Title: Proteome response of Methylobacillus flagellatus KT to lanthanum during growth on methanol

Some methanol dehydrogenases, the XoxF type, need a lanthanide ion in their active site instead of the calcium used by the classic MxaF enzyme. Many methylotrophs switch between the two systems depending on whether lanthanides are available. Methylobacillus flagellatus KT was grown on methanol with 20 µM lanthanum chloride or without it, and whole-cell proteomes were compared.

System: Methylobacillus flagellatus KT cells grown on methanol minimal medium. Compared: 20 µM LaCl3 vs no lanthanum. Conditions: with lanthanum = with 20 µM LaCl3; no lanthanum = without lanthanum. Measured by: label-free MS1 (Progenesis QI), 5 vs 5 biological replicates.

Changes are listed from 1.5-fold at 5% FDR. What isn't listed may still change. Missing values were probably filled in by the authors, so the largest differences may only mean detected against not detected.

Of 1438 proteins tested, 28 were higher and 54 lower in “with lanthanum” than in “no lanthanum”.

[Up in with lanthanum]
Pyrrolo-quinoline quinone (Mfla_0344): 14×, q=7e-11; Pyrrolo-quinoline quinone (Mfla_2314): 9.8×, q=2e-08; Cytochrome c domain-containing protein (Mfla_2312): 8.6×, q=7e-09; Acriflavin resistance protein (Mfla_1632): 8.4×, q=1e-06; TonB-dependent receptor (Mfla_1253): 8.2×, q=7e-09; Two component, sigma54 specific, transcriptional regulator, Fis family (Mfla_1254): 5.5×, q=2e-05; Propeptide, PepSY amd peptidase M4 (Mfla_0908): 5.2×, q=4e-05; Sigma-54 factor interaction domain-containing protein (Mfla_0343): 3.9×, q=6e-05; MxaD (Mfla_2125): 3.3×, q=4e-07; PBPb domain-containing protein (Mfla_2313): 3×, q=3e-06; 40-residue YVTN beta-propeller repeat (Mfla_2304): 2.8×, q=0.001; ANK_REP_REGION domain-containing protein (Mfla_0888): 2.7×, q=3e-05; Globin (Mfla_0639): 2.5×, q=0.01; Two component transcriptional regulator, LuxR family (Mfla_0815): 2.3×, q=0.0004; Amidohydro-rel domain-containing protein (Mfla_1577): 2.1×, q=0.007; TonB-dependent siderophore receptor (Mfla_2318): 2×, q=0.03; CYTOSOL_AP domain-containing protein (Mfla_2073): 1.9×, q=0.0009; Heavy metal efflux pump CzcA (Mfla_0504): 1.9×, q=0.008; DUF481 domain-containing protein (Mfla_0527): 1.8×, q=0.003; TonB-dependent siderophore receptor (Mfla_1993): 1.8×, q=0.0001; Aldolase_II domain-containing protein (Mfla_1545): 1.7×, q=0.03; MscS Mechanosensitive ion channel (Mfla_0018): 1.7×, q=0.003; Uncharacterized protein (Mfla_0844): 1.6×, q=0.02; Diguanylate cyclase/phosphodiesterase (Mfla_0907): 1.6×, q=0.05; Aminotran_5 domain-containing protein (Mfla_0809): 1.6×, q=0.02; Arsenical resistance operon trans-acting repressor ArsD (Mfla_1492): 1.6×, q=0.01; Oxidoreductase alpha (Molybdopterin) subunit (Mfla_0338): 1.5×, q=0.008; Large ribosomal subunit protein uL29 (rpmC): 1.5×, q=0.03.

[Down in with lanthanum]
DUF3828 domain-containing protein (Mfla_1724): 14×, q=3e-07; Histidine kinase domain-containing protein (Mfla_0817): 11×, q=1e-06; Thioredoxin (Mfla_1185): 9.4×, q=3e-08; VWFA domain-containing protein (Mfla_2037): 8.8×, q=0.0007; MxaL protein, putative (Mfla_2035): 8.1×, q=3e-05; Two component transcriptional regulator, LuxR family (Mfla_0816): 7.8×, q=3e-05; MxaA, protein involved in Ca2+ insertion into methanol dehydrogenase (Mfla_2038): 7.4×, q=2e-05; MxaS, protein involved in methanol oxidation (Mfla_2039): 6.7×, q=0.01.
PBPb domain-containing protein (Mfla_2043): 6.2×, q=0.005; Methanol dehydrogenase [cytochrome c] subunit 2 (Mfla_2041): 6.2×, q=0.01; Cytochrome c domain-containing protein (Mfla_2042): 6.1×, q=0.009; MxaF, large subunit of methanol dehydrogenase (Mfla_2044): 5.4×, q=0.01; MxaD protein, putative (Mfla_2034): 5.3×, q=0.001; Ferritin-like domain-containing protein (Mfla_0898): 4.1×, q=3e-05; AAA domain-containing protein (Mfla_2040): 4×, q=0.0001; Putative transmembrane protein (Mfla_0482): 3.6×, q=0.005.
NADH-quinone oxidoreductase subunit D (nuoD): 3×, q=0.03; Putative transmembrane protein (Mfla_0480): 2.8×, q=0.03; Sulfate_transp domain-containing protein (Mfla_0799): 2.2×, q=0.01; 3'(2'),5'-bisphosphate nucleotidase CysQ (cysQ): 2.1×, q=0.02; UDP-N-acetylenolpyruvoylglucosamine reductase (murB): 2×, q=0.002; FlgO domain-containing protein (Mfla_2213): 2×, q=0.003; CRISPR-associated endonuclease Cas1 (cas1): 2×, q=0.01; Putative transmembrane protein (Mfla_0862): 2×, q=0.01.
Carbonic anhydrase (Mfla_0800): 1.9×, q=0.0003; 4Fe-4S Mo/W bis-MGD-type domain-containing protein (Mfla_0563): 1.8×, q=0.05; Aldedh domain-containing protein (Mfla_1995): 1.8×, q=0.01; tRNA pseudouridine synthase B (truB): 1.8×, q=0.01; Ribonuclease 3 (rnc): 1.8×, q=0.01; Uncharacterized protein (Mfla_1464): 1.8×, q=0.04; 40-residue YVTN beta-propeller repeat (Mfla_2124): 1.7×, q=0.005; Triosephosphate isomerase (tpiA): 1.7×, q=0.009.
D-isomer specific 2-hydroxyacid dehydrogenase, NAD-binding protein (Mfla_0399): 1.7×, q=0.008; YceI domain-containing protein (Mfla_1831): 1.7×, q=0.01; Glutamate 5-kinase (proB): 1.7×, q=0.002; Methyl-accepting transducer domain-containing protein (Mfla_1934): 1.7×, q=0.0005; NADH-quinone oxidoreductase subunit J (Mfla_2052): 1.7×, q=0.04; Quinoprotein dehydrogenase-associated SoxYZ-like carrier (Mfla_2579): 1.7×, q=0.01; Uncharacterized protein (Mfla_0174): 1.7×, q=0.005; UDP-2,3-diacylglucosamine hydrolase (lpxH): 1.7×, q=0.05.
Indole-3-glycerol phosphate synthase (trpC): 1.7×, q=0.01; Outer membrane transport energization protein ExbD (Mfla_0878): 1.6×, q=0.003; Nitrogen regulatory protein P-II (GlnB, GlnK) (Mfla_1885): 1.6×, q=0.002; Pyrroline-5-carboxylate reductase (proC): 1.6×, q=0.003; CheA signal transduction histidine kinases (Mfla_1936): 1.6×, q=0.001; Rick_17kDa_Anti domain-containing protein (Mfla_0470): 1.6×, q=0.01; D,D-heptose 1,7-bisphosphate phosphatase (Mfla_0643): 1.6×, q=0.02; Ribonuclease R (rnr): 1.6×, q=0.03.
MlaD domain-containing protein (Mfla_0239): 1.5×, q=0.01; Endoribonuclease L-PSP (Mfla_0051): 1.5×, q=0.02; Uncharacterized protein (Mfla_0419): 1.5×, q=0.01; TNase-like domain-containing protein (Mfla_1147): 1.5×, q=0.008; Phosphoenolpyruvate synthase (Mfla_2203): 1.5×, q=0.004; DNA ligase (ligA): 1.5×, q=0.005.

Two PQQ-dependent dehydrogenases and an associated cytochrome c rise strongly with lanthanum, while nearly the whole calcium-dependent Mxa methanol dehydrogenase cluster (MxaF, the small subunit, the cytochrome, MxaA, MxaS, MxaL, and the MxaD protein Mfla_2034) falls about five- to eight-fold. This is the pattern of a lanthanide switch between methanol oxidation systems. A TonB-dependent receptor and the periplasmic PepSY-domain protein Mfla_0908 are also higher, both candidates for lanthanide uptake or binding.